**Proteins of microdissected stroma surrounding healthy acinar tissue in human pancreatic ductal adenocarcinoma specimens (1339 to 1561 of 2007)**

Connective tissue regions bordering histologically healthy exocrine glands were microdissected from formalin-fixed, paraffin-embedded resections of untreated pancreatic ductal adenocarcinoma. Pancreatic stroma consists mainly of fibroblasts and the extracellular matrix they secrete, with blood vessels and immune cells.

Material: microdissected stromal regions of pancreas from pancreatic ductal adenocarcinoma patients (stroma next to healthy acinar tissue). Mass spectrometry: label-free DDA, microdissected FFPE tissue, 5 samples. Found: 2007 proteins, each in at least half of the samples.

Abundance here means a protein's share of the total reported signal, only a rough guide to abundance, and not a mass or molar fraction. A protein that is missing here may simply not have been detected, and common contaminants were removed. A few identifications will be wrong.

| Rank | Symbol | Name | Share (ppm) |
| --- | --- | --- | --- |
| 1339 | NDUFB10 | NADH dehydrogenase [ubiquinone] 1 beta subcomplex subunit 10 | 16 |
| 1340 | ITPR3 | Inositol 1,4,5-trisphosphate-gated calcium channel ITPR3 | 16 |
| 1341 | HMCN1 | Hemicentin-1 | 16 |
| 1342 | CCDC80 | Coiled-coil domain-containing protein 80 | 15 |
| 1343 | COX6B1 | Cytochrome c oxidase subunit 6B1 | 15 |
| 1344 | PEF1 | Peflin | 15 |
| 1345 | HGD | Homogentisate 1,2-dioxygenase | 15 |
| 1346 | PRKAR2B | cAMP-dependent protein kinase type II-beta regulatory subunit | 15 |
| 1347 | MYO1E | Unconventional myosin-Ie | 15 |
| 1348 | SLC25A6 | ADP/ATP translocase 3 | 15 |
| 1349 | COPS5 | COP9 signalosome complex subunit 5 | 15 |
| 1350 | HNRNPUL1 | Heterogeneous nuclear ribonucleoprotein U-like protein 1 | 15 |
| 1351 | PSMD13 | 26S proteasome non-ATPase regulatory subunit 13 | 15 |
| 1352 | ACP1 | Low molecular weight phosphotyrosine protein phosphatase | 15 |
| 1353 | HDHD2 | Haloacid dehalogenase-like hydrolase domain-containing protein 2 | 15 |
| 1354 | PLD3 | 5'-3' exonuclease PLD3 | 15 |
| 1355 | AFDN | Afadin | 15 |
| 1356 | LONP1 | Lon protease homolog, mitochondrial | 15 |
| 1357 | STAT2 | Signal transducer and activator of transcription 2 | 15 |
| 1358 | TINAGL1 | Tubulointerstitial nephritis antigen-like | 15 |
| 1359 | RANBP2 | E3 SUMO-protein ligase RanBP2 | 15 |
| 1360 | PCNA | Proliferating cell nuclear antigen | 15 |
| 1361 | RAP2B | Ras-related protein Rap-2b | 15 |
| 1362 | AIF1 | Allograft inflammatory factor 1 | 15 |
| 1363 | IFI16 | Gamma-interferon-inducible protein 16 | 15 |
| 1364 | SQOR | Sulfide:quinone oxidoreductase, mitochondrial | 15 |
| 1365 | KLC1 | Kinesin light chain 1 | 15 |
| 1366 | NOP56 | Nucleolar protein 56 | 15 |
| 1367 | CPNE1 | Copine-1 | 15 |
| 1368 | PGLS | 6-phosphogluconolactonase | 15 |
| 1369 | MIA3 | Transport and Golgi organization protein 1 homolog | 15 |
| 1370 | PSMC5 | 26S proteasome regulatory subunit 8 | 15 |
| 1371 | SLC25A20 | Mitochondrial carnitine/acylcarnitine carrier protein | 15 |
| 1372 | SEC16A | Protein transport protein Sec16A | 15 |
| 1373 | NDUFA4 | Cytochrome c oxidase subunit NDUFA4 | 15 |
| 1374 | SERPINB7 | Serpin B7 | 15 |
| 1375 | CUL4A | Cullin-4A | 15 |
| 1376 | REG1A | Lithostathine-1-alpha | 14 |
| 1377 | PAFAH1B2 | Platelet-activating factor acetylhydrolase IB subunit alpha2 | 14 |
| 1378 | CEACAM5 | Cell adhesion molecule CEACAM5 | 14 |
| 1379 | ETFDH | Electron transfer flavoprotein-ubiquinone oxidoreductase, mitochondrial | 14 |
| 1380 | TAP1 | Antigen peptide transporter 1 | 14 |
| 1381 | SNRPD1 | Small nuclear ribonucleoprotein Sm D1 | 14 |
| 1382 | PSAP | Prosaposin | 14 |
| 1383 | STX7 | Syntaxin-7 | 14 |
| 1384 | ACAD9 | Complex I assembly factor ACAD9, mitochondrial | 14 |
| 1385 | C4B | Complement C4-B | 14 |
| 1386 | HLA-DQB1 | HLA class II histocompatibility antigen, DQ beta 1 chain | 14 |
| 1387 | BIN2 | Bridging integrator 2 | 14 |
| 1388 | VPS26A | Vacuolar protein sorting-associated protein 26A | 14 |
| 1389 | SKP1 | S-phase kinase-associated protein 1 | 14 |
| 1390 | BDH2 | Dehydrogenase/reductase SDR family member 6 | 14 |
| 1391 | CDK5RAP3 | CDK5 regulatory subunit-associated protein 3 | 14 |
| 1392 | VPS29 | Vacuolar protein sorting-associated protein 29 | 14 |
| 1393 | ANPEP | Aminopeptidase N | 14 |
| 1394 | AKR7A2 | Aflatoxin B1 aldehyde reductase member 2 | 14 |
| 1395 | GP2 | Pancreatic secretory granule membrane major glycoprotein GP2 | 14 |
| 1396 | TJP1 | Tight junction protein 1 | 14 |
| 1397 | HINT2 | Adenosine 5'-monophosphoramidase HINT2 | 14 |
| 1398 | NOLC1 | Nucleolar and coiled-body phosphoprotein 1 | 14 |
| 1399 | LRRC47 | Leucine-rich repeat-containing protein 47 | 14 |
| 1400 | TXNDC17 | Thioredoxin domain-containing protein 17 | 14 |
| 1401 | UQCRC2 | Cytochrome b-c1 complex subunit 2, mitochondrial | 14 |
| 1402 | OLFM4 | Olfactomedin-4 | 14 |
| 1403 | GLRX3 | Glutaredoxin-3 | 14 |
| 1404 | LMO7 | LIM domain only protein 7 | 14 |
| 1405 | RPL14 | Large ribosomal subunit protein eL14 | 14 |
| 1406 | AP3B1 | AP-3 complex subunit beta-1 | 14 |
| 1407 | S100A14 | Protein S100-A14 | 14 |
| 1408 | AFM | Afamin | 14 |
| 1409 | SAR1B | Small COPII coat GTPase SAR1B | 14 |
| 1410 | RPS25 | Small ribosomal subunit protein eS25 | 14 |
| 1411 | MYO1B | Unconventional myosin-Ib | 14 |
| 1412 | TP53I3 | Quinone oxidoreductase PIG3 | 14 |
| 1413 | SERPINI2 | Serpin I2 | 14 |
| 1414 | GUSB | Beta-glucuronidase | 13 |
| 1415 | RBM39 | RNA-binding protein 39 | 13 |
| 1416 | HDGF | Hepatoma-derived growth factor | 13 |
| 1417 | TXNDC12 | Thioredoxin domain-containing protein 12 | 13 |
| 1418 | TSFM | Elongation factor Ts, mitochondrial | 13 |
| 1419 | ORM2 | Alpha-1-acid glycoprotein 2 | 13 |
| 1420 | SLC25A24 | Mitochondrial adenyl nucleotide antiporter SLC25A24 | 13 |
| 1421 | SCP2 | Sterol carrier protein 2 | 13 |
| 1422 | PLBD1 | Phospholipase B-like 1 | 13 |
| 1423 | NIT1 | Deaminated glutathione amidase | 13 |
| 1424 | SLC25A1 | Tricarboxylate transport protein, mitochondrial | 13 |
| 1425 | CAB39 | Calcium-binding protein 39 | 13 |
| 1426 | DYNC1I2 | Cytoplasmic dynein 1 intermediate chain 2 | 13 |
| 1427 | IGHG2 | Immunoglobulin heavy constant gamma 2 | 13 |
| 1428 | ABCF3 | ATP-binding cassette sub-family F member 3 | 13 |
| 1429 | FIS1 | Mitochondrial fission 1 protein | 13 |
| 1430 | CSRP2 | Cysteine and glycine-rich protein 2 | 13 |
| 1431 | FDPS | Farnesyl pyrophosphate synthase | 13 |
| 1432 | PURB | Transcriptional regulator protein Pur-beta | 13 |
| 1433 | LANCL1 | Glutathione S-transferase LANCL1 | 13 |
| 1434 | QKI | KH domain-containing RNA-binding protein QKI | 13 |
| 1435 | ARRB1 | Beta-arrestin-1 | 13 |
| 1436 | FERMT3 | Fermitin family homolog 3 | 13 |
| 1437 | CCDC6 | Coiled-coil domain-containing protein 6 | 13 |
| 1438 | CHCHD6 | MICOS complex subunit MIC25 | 13 |
| 1439 | P0DOX7 | Immunoglobulin kappa light chain | 13 |
| 1440 | RRAS | Ras-related protein R-Ras | 13 |
| 1441 | PKP2 | Plakophilin-2 | 13 |
| 1442 | CLIC4 | Chloride intracellular channel protein 4 | 13 |
| 1443 | ADRM1 | Proteasomal ubiquitin receptor ADRM1 | 13 |
| 1444 | ATP6V1C1 | V-type proton ATPase subunit C 1 | 13 |
| 1445 | MAPK3 | Mitogen-activated protein kinase 3 | 13 |
| 1446 | DNAJC10 | DnaJ homolog subfamily C member 10 | 13 |
| 1447 | ACSS1 | Acetyl-coenzyme A synthetase 2-like, mitochondrial | 13 |
| 1448 | EPB41L3 | Band 4.1-like protein 3 | 13 |
| 1449 | SDCBP2 | Syntenin-2 | 12 |
| 1450 | EIF6 | Eukaryotic translation initiation factor 6 | 12 |
| 1451 | GOLPH3L | Golgi phosphoprotein 3-like | 12 |
| 1452 | DNAJC3 | DnaJ homolog subfamily C member 3 | 12 |
| 1453 | STK39 | STE20/SPS1-related proline-alanine-rich protein kinase | 12 |
| 1454 | JCHAIN | Immunoglobulin J chain | 12 |
| 1455 | IGKV2D-29 | Immunoglobulin kappa variable 2D-29 | 12 |
| 1456 | RPL19 | Large ribosomal subunit protein eL19 | 12 |
| 1457 | SYNJ2BP | Synaptojanin-2-binding protein | 12 |
| 1458 | TRA2B | Transformer-2 protein homolog beta | 12 |
| 1459 | SCAMP3 | Secretory carrier-associated membrane protein 3 | 12 |
| 1460 | CKB | Creatine kinase B-type | 12 |
| 1461 | GLB1 | Beta-galactosidase | 12 |
| 1462 | ZC3HAV1 | Zinc finger CCCH-type antiviral protein 1 | 12 |
| 1463 | CIRBP | Cold-inducible RNA-binding protein | 12 |
| 1464 | S100P | Protein S100-P | 12 |
| 1465 | TNPO1 | Transportin-1 | 12 |
| 1466 | PYCARD | Apoptosis-associated speck-like protein containing a CARD | 12 |
| 1467 | HDHD3 | Haloacid dehalogenase-like hydrolase domain-containing protein 3 | 12 |
| 1468 | TRAM1 | Translocating chain-associated membrane protein 1 | 12 |
| 1469 | SMC3 | Structural maintenance of chromosomes protein 3 | 12 |
| 1470 | SCCPDH | Saccharopine dehydrogenase-like oxidoreductase | 12 |
| 1471 | VWF | von Willebrand factor | 12 |
| 1472 | DNPEP | Aspartyl aminopeptidase | 12 |
| 1473 | THRAP3 | Thyroid hormone receptor-associated protein 3 | 12 |
| 1474 | MCCC1 | Methylcrotonoyl-CoA carboxylase subunit alpha, mitochondrial | 12 |
| 1475 | ME2 | NAD-dependent malic enzyme, mitochondrial | 12 |
| 1476 | MAT1A | S-adenosylmethionine synthase isoform type-1 | 12 |
| 1477 | TAP2 | Antigen peptide transporter 2 | 12 |
| 1478 | YKT6 | Synaptobrevin homolog YKT6 | 12 |
| 1479 | EXOC2 | Exocyst complex component 2 | 12 |
| 1480 | MTARC2 | Mitochondrial amidoxime reducing component 2 | 12 |
| 1481 | CSK | Tyrosine-protein kinase CSK | 12 |
| 1482 | ACAA1 | 3-ketoacyl-CoA thiolase, peroxisomal | 11 |
| 1483 | NOP58 | Nucleolar protein 58 | 11 |
| 1484 | NAPRT | Nicotinate phosphoribosyltransferase | 11 |
| 1485 | PACSIN2 | Protein kinase C and casein kinase substrate in neurons protein 2 | 11 |
| 1486 | RAB5B | Ras-related protein Rab-5B | 11 |
| 1487 | MTA2 | Metastasis-associated protein MTA2 | 11 |
| 1488 | SEPHS2 | Selenide, water dikinase 2 | 11 |
| 1489 | CRABP2 | Cellular retinoic acid-binding protein 2 | 11 |
| 1490 | ARL2 | ADP-ribosylation factor-like protein 2 | 11 |
| 1491 | RDX | Radixin | 11 |
| 1492 | RAD23A | UV excision repair protein RAD23 homolog A | 11 |
| 1493 | NUP98 | Nuclear pore complex protein Nup98-Nup96 | 11 |
| 1494 | IMPDH2 | Inosine-5'-monophosphate dehydrogenase 2 | 11 |
| 1495 | ARF6 | ADP-ribosylation factor 6 | 11 |
| 1496 | MXRA8 | Matrix remodeling-associated protein 8 | 11 |
| 1497 | AP1M2 | AP-1 complex subunit mu-2 | 11 |
| 1498 | SNRPD2 | Small nuclear ribonucleoprotein Sm D2 | 11 |
| 1499 | DPAGT1 | UDP-N-acetylglucosamine--dolichyl-phosphate N-acetylglucosaminephosphotransferase | 11 |
| 1500 | MYO6 | Unconventional myosin-VI | 11 |
| 1501 | ALDH16A1 | Aldehyde dehydrogenase family 16 member A1 | 11 |
| 1502 | PIP4K2A | Phosphatidylinositol 5-phosphate 4-kinase type-2 alpha | 11 |
| 1503 | MANF | Mesencephalic astrocyte-derived neurotrophic factor | 11 |
| 1504 | SULT1E1 | Sulfotransferase 1E1 | 11 |
| 1505 | IGKV2-24 | Immunoglobulin kappa variable 2-24 | 11 |
| 1506 | PTPN23 | Tyrosine-protein phosphatase non-receptor type 23 | 11 |
| 1507 | SNX2 | Sorting nexin-2 | 11 |
| 1508 | PSMD6 | 26S proteasome non-ATPase regulatory subunit 6 | 11 |
| 1509 | EIF3D | Eukaryotic translation initiation factor 3 subunit D | 11 |
| 1510 | IGHV3-74 | Immunoglobulin heavy variable 3-74 | 11 |
| 1511 | MARCKSL1 | MARCKS-related protein | 11 |
| 1512 | MPRIP | Myosin phosphatase Rho-interacting protein | 11 |
| 1513 | ICAM1 | Intercellular adhesion molecule 1 | 11 |
| 1514 | RPL9 | Large ribosomal subunit protein uL6 | 11 |
| 1515 | UBE2M | NEDD8-conjugating enzyme Ubc12 | 11 |
| 1516 | LYPLA1 | Acyl-protein thioesterase 1 | 11 |
| 1517 | CRYAB | Alpha-crystallin B chain | 11 |
| 1518 | IMPA2 | Inositol monophosphatase 2 | 11 |
| 1519 | GIPC2 | PDZ domain-containing protein GIPC2 | 11 |
| 1520 | TMX4 | Thioredoxin-related transmembrane protein 4 | 11 |
| 1521 | LBP | Lipopolysaccharide-binding protein | 11 |
| 1522 | OPTN | Optineurin | 11 |
| 1523 | ARPC1A | Actin-related protein 2/3 complex subunit 1A | 10 |
| 1524 | SRP54 | Signal recognition particle subunit SRP54 | 10 |
| 1525 | DPP7 | Dipeptidyl peptidase 2 | 10 |
| 1526 | GSDMD | Gasdermin-D | 10 |
| 1527 | DRG2 | Developmentally-regulated GTP-binding protein 2 | 10 |
| 1528 | LMCD1 | LIM and cysteine-rich domains protein 1 | 10 |
| 1529 | PAPSS1 | Bifunctional 3'-phosphoadenosine 5'-phosphosulfate synthase 1 | 10 |
| 1530 | GMPPB | Mannose-1-phosphate guanylyltransferase catalytic subunit beta | 10 |
| 1531 | GSTM1 | Glutathione S-transferase Mu 1 | 10 |
| 1532 | CASK | Peripheral plasma membrane protein CASK | 10 |
| 1533 | PSMD4 | 26S proteasome non-ATPase regulatory subunit 4 | 10 |
| 1534 | GCG | Pro-glucagon | 10 |
| 1535 | PLXDC2 | Plexin domain-containing protein 2 | 10 |
| 1536 | SUSD2 | Sushi domain-containing protein 2 | 10 |
| 1537 | OSBP | Oxysterol-binding protein 1 | 10 |
| 1538 | SCFD1 | Sec1 family domain-containing protein 1 | 10 |
| 1539 | MAP1S | Microtubule-associated protein 1S | 10 |
| 1540 | HSPA12A | Heat shock 70 kDa protein 12A | 10 |
| 1541 | CTSV | Cathepsin L2 | 10 |
| 1542 | SYVN1 | E3 ubiquitin-protein ligase synoviolin | 10 |
| 1543 | TPR | Nucleoprotein TPR | 10 |
| 1544 | KIF13B | Kinesin-like protein KIF13B | 10 |
| 1545 | ACBD3 | Golgi resident protein GCP60 | 10 |
| 1546 | GALM | Galactose mutarotase | 9.9 |
| 1547 | AARS2 | Alanine--tRNA ligase, mitochondrial | 9.9 |
| 1548 | SNX9 | Sorting nexin-9 | 9.8 |
| 1549 | ASMTL | Probable bifunctional dTTP/UTP pyrophosphatase/methyltransferase protein | 9.8 |
| 1550 | DHX29 | ATP-dependent RNA helicase DHX29 | 9.8 |
| 1551 | SEC11A | Signal peptidase complex catalytic subunit SEC11A | 9.8 |
| 1552 | PUF60 | Poly(U)-binding-splicing factor PUF60 | 9.8 |
| 1553 | PLAA | Phospholipase A-2-activating protein | 9.7 |
| 1554 | GSTM3 | Glutathione S-transferase Mu 3 | 9.7 |
| 1555 | VAPA | Vesicle-associated membrane protein-associated protein A | 9.7 |
| 1556 | HEBP2 | Heme-binding protein 2 | 9.6 |
| 1557 | EIF4G2 | Eukaryotic translation initiation factor 4 gamma 2 | 9.6 |
| 1558 | NDUFB11 | NADH dehydrogenase [ubiquinone] 1 beta subcomplex subunit 11, mitochondrial | 9.6 |
| 1559 | LAD1 | Ladinin-1 | 9.6 |
| 1560 | ALOX5AP | Arachidonate 5-lipoxygenase-activating protein | 9.5 |
| 1561 | VIL1 | Villin-1 | 9.5 |